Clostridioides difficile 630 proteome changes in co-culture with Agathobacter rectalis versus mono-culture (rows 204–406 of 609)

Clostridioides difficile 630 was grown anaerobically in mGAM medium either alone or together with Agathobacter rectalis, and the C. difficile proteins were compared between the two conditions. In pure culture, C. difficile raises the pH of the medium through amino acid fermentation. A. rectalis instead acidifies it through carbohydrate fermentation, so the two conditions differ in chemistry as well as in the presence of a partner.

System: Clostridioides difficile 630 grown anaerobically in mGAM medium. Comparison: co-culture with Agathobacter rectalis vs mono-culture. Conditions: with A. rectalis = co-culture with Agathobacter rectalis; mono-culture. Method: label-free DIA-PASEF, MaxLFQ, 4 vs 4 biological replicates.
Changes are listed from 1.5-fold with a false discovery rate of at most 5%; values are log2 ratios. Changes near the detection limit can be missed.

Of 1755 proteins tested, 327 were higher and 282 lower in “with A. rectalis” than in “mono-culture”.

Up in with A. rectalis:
purG (Phosphoribosylformylglycinamidine cyclo-ligase): +1.1, 4/4 agree; argH (Argininosuccinate lyase): +1.1, 4/4 agree; mtlF (Mannitol-specific phosphotransferase enzyme IIA component): +1.1, 4/4 agree; CD630_17170 (DUF917 domain-containing protein): +1.1, 4/4 agree; CD630_24770 (Phosphatidylglycerol lysyltransferase C-terminal domain-containing protein): +1.1, 4/4 agree; CD630_01990 (Membrane-associated nucleotidase): +1.1, 3/3 agree; glmS (Glutamine--fructose-6-phosphate aminotransferase [isomerizing]): +1.1, 4/4 agree; CD630_06980 (tRNA/rRNA methyltransferase, SpoU): +1.1, 4/4 agree; selA (L-seryl-tRNA(Sec) selenium transferase): +1.1, 4/4 agree; CD630_35450 (HD domain-containing protein): +1.1, 4/4 agree; CD630_03090 (phosphoserine phosphatase): +1.1, 4/4 agree; metG (Methionine--tRNA ligase): +1.1, 4/4 agree; pabB (aminodeoxychorismate synthase): +1.1, 4/4 agree; celC (PTS system, cellobiose-specific IIA component): +1.1, 4/4 agree.
CD630_06830 (Transcriptional regulator, LacI family): +1.1, 4/4 agree; CD630_32900 (Uncharacterized protein): +1.1, 4/4 agree; bglA5 (6-phospho-beta-glucosidase, bglA5): +1.1, 4/4 agree; CD630_35700 (Peptidase, M19 family): +1.1, 4/4 agree; CD630_31030 (PTS system, glucose-like IIA component): +1.1, 4/4 agree; CD630_14970 (Type I restriction enzyme R protein N-terminal domain-containing protein): +1.1, 4/4 agree; CD630_24660 (tRNA-nucleotidyltransferase/Poly(A) polymerase family member): +1.1, 4/4 agree; CD630_03400 (DUF4132 domain-containing protein): +1.1, 4/4 agree; tsf (Elongation factor Ts): +1.1, 4/4 agree; tkt3 (Transketolase, thiamine diphosphate binding subunit): +1.0, 4/4 agree; CD630_11580 (Radical SAM-superfamily protein): +1.0, 4/4 agree; sigA1 (RNA polymerase sigma factor SigA): +1.0, 4/4 agree; CD630_20950 (Cell division GTPase): +1.0, 4/4 agree; pxpA (5-oxoprolinase subunit A): +1.0, 4/4 agree.
rpoC (DNA-directed RNA polymerase subunit beta'): +1.0, 4/4 agree; CD630_08180 (6-phospho-beta-glucosidase): +1.0, 4/4 agree; pyrB (Aspartate carbamoyltransferase catalytic subunit): +1.0, 4/4 agree; acnB (Aconitate hydratase (Citrate hydro-lyase)): +1.0, 4/4 agree; ltaE (Low specificity L-threonine aldolase): +1.0, 4/4 agree; CD630_36020 (ATPase): +1.0, 4/4 agree; CD630_14570 (GTP cyclohydrolase 1 type 2 homolog): +1.0, 4/4 agree; rplA (Large ribosomal subunit protein uL1): +1.0, 4/4 agree; fliD (Flagellar hook-associated protein 2): +1.0, 4/4 agree; CD630_05570 (Uridine kinase): +1.0, 4/4 agree; cstA (Carbon starvation protein, CstA): +1.0, 4/4 agree; CD630_27420 (Hydrolase beta-lactamase-like): +1.0, 4/4 agree; tcdA (Toxin A): +1.0, 4/4 agree; CD630_22380 (YhcH/YjgK/YiaL family protein): +1.0, 4/4 agree.
fbp (Fructose-1,6-bisphosphatase class 3): +1.0, 4/4 agree; addA (ATP-dependent helicase/nuclease subunit A): +1.0, 4/4 agree; pyrH (Uridylate kinase): +1.0, 4/4 agree; CD630_28550 (NAD(P)-binding oxidoreductase): +1.0, 4/4 agree; glyQ (Glycine--tRNA ligase alpha subunit): +1.0, 4/4 agree; hadA (Isocaprenoyl-CoA:2-hydroxyisocaproate CoA-transferase): +1.0, 4/4 agree; adk (Adenylate kinase): +0.9, 4/4 agree; thrC (Threonine synthase): +0.9, 4/4 agree; dapF (Diaminopimelate epimerase): +0.9, 4/4 agree; rpoB (DNA-directed RNA polymerase subunit beta): +0.9, 4/4 agree; CD630_05670 (DegV family protein): +0.9, 4/4 agree; CD630_10860 (Peptidase, M20D family): +0.9, 4/4 agree; CD630_32210 (Peptidase, M20D family): +0.9, 4/4 agree; folC (Dihydrofolate synthase/folylpolyglutamate synthase): +0.9, 4/4 agree.
CD630_10050 (NAD-dependent malic enzyme): +0.9, 4/4 agree; ggt (Glutathione hydrolase proenzyme): +0.9, 4/4 agree; CD630_15610 (Xanthine dehydrogenase accessory factor): +0.9, 4/4 agree; greA (Transcription elongation factor GreA): +0.9, 4/4 agree; CD630_05150 (serine-type D-Ala-D-Ala carboxypeptidase): +0.9, 3/3 agree; thiN (Thiamine diphosphokinase): +0.9, 4/4 agree; CD630_35710 (SEC-C domain-containing protein): +0.9, 4/4 agree; CD630_02040 (Signaling protein): +0.9, 4/4 agree; glmU (Bifunctional protein GlmU): +0.9, 4/4 agree; tkt1 (Transketolase, N-terminal (Sedoheptulose-7-phosphate:D-glyceraldehyde-3-phosphate glycolaldehydetransferase)): +0.9, 4/4 agree; CD630_12190 (DUF3866 family protein): +0.9, 4/4 agree; rsfS (Ribosomal silencing factor RsfS): +0.9, 4/4 agree; CD630_23980 (2-thiocytidine tRNA biosynthesis protein TtcA): +0.9, 4/4 agree; tpi (Triosephosphate isomerase): +0.9, 4/4 agree.
gpsA (Glycerol-3-phosphate dehydrogenase [NAD(P)+]): +0.9, 4/4 agree; glmM (Phosphoglucosamine mutase): +0.9, 4/4 agree; infC (Translation initiation factor IF-3): +0.9, 4/4 agree; CD630_32050 (Nitroreductase): +0.9, 4/4 agree; CD630_03290 (M18 family aminopeptidase): +0.9, 4/4 agree; rnz (Ribonuclease Z): +0.9, 4/4 agree; nagA (N-acetylglucosamine-6-phosphate deacetylase): +0.9, 4/4 agree; celF (6-phospho-beta-glucosidase): +0.9, 4/4 agree; CD630_12170 (Glucosyl-3-phosphoglycerate synthase): +0.9, 4/4 agree; CD630_36670 (Selenium metabolism protein yedf): +0.9, 4/4 agree; prdD (Proline reductase PrdD): +0.9, 4/4 agree; addB (ATP-dependent helicase/deoxyribonuclease subunit B): +0.9, 4/4 agree; aspC (Aminotransferase): +0.9, 4/4 agree; xylA (Xylose isomerase): +0.9, 2/2 agree.
glgB (1,4-alpha-glucan branching enzyme): +0.8, 4/4 agree; CD630_25590 (Rna methyltransferase, rsmd family): +0.8, 4/4 agree; CD630_26130 (Peptidase, M24 family): +0.8, 4/4 agree; fliS2 (Flagellar protein FliS2): +0.8, 4/4 agree; CD630_24540 (Type I-B CRISPR-associated protein Cas8b1/Cst1): +0.8, 4/4 agree; glgP (Alpha-1,4 glucan phosphorylase): +0.8, 4/4 agree; ptb (Phosphate butyryltransferase): +0.8, 4/4 agree; fusA (Elongation factor G): +0.8, 4/4 agree; cobB (Cobyrinate a,c-diamide synthase): +0.8, 4/4 agree; CD630_17520 (Transcriptional regulator, TetR family): +0.8, 4/4 agree; rnr (Ribonuclease R): +0.8, 4/4 agree; CD630_11760 (DUF177 domain-containing protein): +0.8, 4/4 agree; CD630_10720 (M18 family aminopeptidase): +0.8, 4/4 agree; sseA (3-mercaptopyruvate sulfurtransferase): +0.8, 4/4 agree.
speE (Polyamine aminopropyltransferase): +0.8, 4/4 agree; rsbW (Serine-protein kinase RsbW): +0.8, 4/4 agree; CD630_21270 (Exported protein): +0.8, 4/4 agree; proC (Pyrroline-5-carboxylate reductase): +0.8, 4/4 agree.

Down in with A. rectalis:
fliC (Flagellin): -1.1, 4/4 agree; lexA (LexA repressor): -1.1, 4/4 agree; CD630_07250 (Bifunctional carbon monoxide dehydrogenase/acetyl-CoA synthase, subunit delta): -1.1, 4/4 agree; CD630_36560 (Uncharacterized protein): -1.1, 4/4 agree; dapA3 (4-hydroxy-tetrahydrodipicolinate synthase): -1.1, 4/4 agree; cbiH (Cobalt-precorrin-3B C(17)-methyltransferase (Cobalt-precorrin-3 methyltransferase) (Cobalt-precorrin-3 methylase)): -1.1, 4/4 agree; fliL (Flagellar protein FliL): -1.1, 4/4 agree; rpmI (Large ribosomal subunit protein bL35): -1.1, 4/4 agree; grdX (Glycine reductase complex component): -1.1, 4/4 agree; thlA (Acetyl-CoA acetyltransferase): -1.1, 4/4 agree; CD630_30150 (PTS system, mannose-specfic IIA component): -1.1, 4/4 agree; CD630_06020 (Plasmid-related protein): -1.1, 2/2 agree; nanA (N-acetylneuraminate lyase): -1.0, 4/4 agree; CD630_01140 (Atp/gtp-binding protein): -1.0, 4/4 agree; CD630_20650 (Transcriptional regulator, beta-lactams repressor): -1.0, 4/4 agree; CD630_02060 (PTS system, fructose-like IIA component): -1.0, 4/4 agree; cooS1 (Carbon monoxide dehydrogenase): -1.0, 4/4 agree; CD630_07810 (Penicillin-binding protein 1A): -1.0, 4/4 agree; CD630_36140 (DUF488 domain-containing protein): -1.0, 4/4 agree; CD630_25120 (PTS system, glucose-like IIA component): -1.0, 4/4 agree; CD630_17930 (Oxidoreductase): -1.0, 4/4 agree; CD630_09480 (Phage major capsid protein): -1.0, 4/4 agree.
CD630_19670 (Kinase): -1.0, 4/4 agree; CD630_29360 (Phage protein): -1.0, 4/4 agree; racX (Aspartate racemase RacX): -1.0, 4/4 agree; CD630_18100 (Transcriptional regulator, beta-lactams repressor): -1.0, 4/4 agree; CD630_36100 (Glyoxalase): -1.0, 4/4 agree; CD630_10500 (ABC-type transport system, multidrug-family ATP-binding protein): -1.0, 4/4 agree; prsA1 (Peptidylprolyl isomerase PrsA-like): -1.0, 4/4 agree; CD630_07280 (CO-methylating acetyl-CoA synthase): -0.9, 4/4 agree; hisH (Imidazole glycerol phosphate synthase subunit HisH): -0.9, 4/4 agree; celG (Cellobiose-phosphate degrading protein): -0.9, 4/4 agree; CD630_02790 (Pyridoxamine 5'-phosphate oxidase family protein): -0.9, 4/4 agree; CD630_24880 (PTS system, fructose-like IIA component): -0.9, 4/4 agree; CD630_06400 (DUF3841 domain-containing protein): -0.9, 4/4 agree; pyrK (Dihydroorotate dehydrogenase electron transfer subunit): -0.9, 4/4 agree; CD630_18670 (Conjugative transposon protein Tn1549-like, CTn5-Orf26): -0.9, 4/4 agree; CD630_19690 (Oligonucleotide binding regulator): -0.9, 4/4 agree; mraY (Phospho-N-acetylmuramoyl-pentapeptide-transferase): -0.9, 4/4 agree; CD630_06680 (Stage 0 sporulation protein A homolog): -0.9, 4/4 agree; selD (Selenide, water dikinase): -0.9, 4/4 agree; CD630_27190 (Polysaccharide deacetylase): -0.9, 4/4 agree; tadA (tRNA-specific adenosine deaminase): -0.9, 2/2 agree; CD630_03920 (Radical SAM-family protein): -0.9, 4/4 agree.
trxA (Thioredoxin): -0.9, 4/4 agree; oppD (ABC-type transport system, ATP-binding component): -0.9, 4/4 agree; CD630_15890 (ABC-type transport system, sugar-family extracellular solute-binding protein): -0.9, 4/4 agree; CD630_18950 (Membrane protein): -0.9, 4/4 agree; CD630_36410 (Oxo-acid lyase): -0.9, 4/4 agree; CD630_07840 (N-acetylmuramoyl-L-alanine amidase): -0.9, 3/3 agree; CD630_24360 (Magnesium transporter MgtE): -0.9, 4/4 agree; CD630_25280 (Uncharacterized protein): -0.9, 4/4 agree; thiD (Hydroxymethylpyrimidine/phosphomethylpyrimidine kinase): -0.8, 4/4 agree; fliN (Flagellar motor switch protein FliN): -0.8, 4/4 agree; CD630_24840 (cysteine-S-conjugate beta-lyase): -0.8, 3/3 agree; CD630_05190 (Transporter gate domain protein): -0.8, 4/4 agree; CD630_28790 (Uncharacterized protein): -0.8, 4/4 agree; CD630_27370 (Nitrilase/cyanide hydratase and apolipoprotein N-acyltransferase): -0.8, 4/4 agree; CD630_35130 (Pilin protein): -0.8, 4/4 agree; uppP1 (Undecaprenyl-diphosphatase 1): -0.8, 2/2 agree; CD630_05810 (Transcriptional regulator, TetR family): -0.8, 4/4 agree; spoIIAB (Anti-sigma F factor): -0.8, 4/4 agree; CD630_09461 (Phage protein): -0.8, 4/4 agree; FlbD (Flagellar protein FlbD): -0.8, 4/4 agree; CD630_25500 (ABC-type transport system, sugar-family extracellular solute-binding protein): -0.8, 4/4 agree; hrcA (Heat-inducible transcription repressor HrcA): -0.8, 4/4 agree.
CD630_17110 (UPF0145 protein CD630_17110): -0.8, 4/4 agree; CD630_35250 (ABC-type transport system, iron-family extracellular solute-binding protein): -0.8, 4/4 agree; opuCC (ABC-type transport system, glycine betaine/carnitine/choline permease): -0.8, 4/4 agree; fusA1 (Elongation factor G (EF-G)): -0.8, 4/4 agree; CD630_27220 (Stage 0 sporulation protein A homolog): -0.8, 4/4 agree; fliH (Flagellar assembly protein FliH): -0.8, 4/4 agree; CD630_20080 (Hydrolase): -0.8, 4/4 agree; minD (Septum site-determining protein MinD): -0.8, 4/4 agree; CD630_23610 (ABC-type transport system,nitrate/sulfonate/taurine ATP-binding protein): -0.8, 4/4 agree; CD630_19790 (ABC-type transport system, extracellular solute-binding protein): -0.8, 4/4 agree; CD630_05450 (Lipoprotein): -0.8, 4/4 agree; rpmF (Large ribosomal subunit protein bL32): -0.8, 4/4 agree; thrB (Homoserine kinase): -0.8, 4/4 agree; CD630_27210 (histidine kinase): -0.8, 2/2 agree; trxB2 (Thioredoxin reductase): -0.8, 4/4 agree; CD630_20920 (Transcriptional regulator, sigma-54-dependent): -0.8, 4/4 agree; CD630_28900 (Phage protein): -0.8, 3/3 agree; CD630_09990 (ABC-type transport system,nitrate/sulfonate/taurine extracellular solute-binding protein): -0.8, 4/4 agree; soj (Sporulation initiation inhibitor protein Soj): -0.8, 4/4 agree; CD630_18930 (Oligonucleotide binding regulator): -0.8, 4/4 agree; CD630_31500 (MrfA-like Zn-binding domain-containing protein): -0.8, 4/4 agree; CD630_22790 (Sugar-phosphate dehydrogenase): -0.8, 2/2 agree.
nagB (Glucosamine-6-phosphate deaminase): -0.8, 4/4 agree; CD630_18920 (Methyltransferase, type 11 family): -0.8, 4/4 agree; csrA (Translational regulator CsrA): -0.8, 4/4 agree; alr2 (Alanine racemase): -0.8, 4/4 agree; CD630_26380 (Stage 0 sporulation protein A homolog): -0.8, 4/4 agree; CD630_07040 (Metal-dependent phosphohydrolase): -0.8, 4/4 agree; cbiO (ABC transporter ATP-binding protein): -0.7, 4/4 agree; CD630_30930 (Gamma-glutamyl-gamma-aminobutyrate hydrolase): -0.7, 3/3 agree; CD630_36700 (cysteine desulfurase): -0.7, 4/4 agree; CD630_07340 (RNA-binding protein): -0.7, 4/4 agree; npdA (NAD-dependent protein deacetylase): -0.7, 4/4 agree; CD630_02420 (Nucleoside triphosphate transferase): -0.7, 4/4 agree; folK (2-amino-4-hydroxy-6-hydroxymethyldihydropteridine diphosphokinase): -0.7, 4/4 agree.